## Sus scrofa CORO2B (Coronin) [A0A286ZS32]

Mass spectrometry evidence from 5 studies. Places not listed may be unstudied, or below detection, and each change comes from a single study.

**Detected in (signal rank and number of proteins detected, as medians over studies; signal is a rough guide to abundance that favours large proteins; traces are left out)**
- caudate nucleus; rank 700 of 5100 (1 study)
- glomerulus; rank 600 of 1400 (1 study)
- cerebral cortex; rank 1300 of 4600 (1 study)
- lung; rank 2300 of 4600 (1 study)
- lung; rank 3200 of 6100 (1 study)
- pancreas; rank 4300 of 6900 (1 study)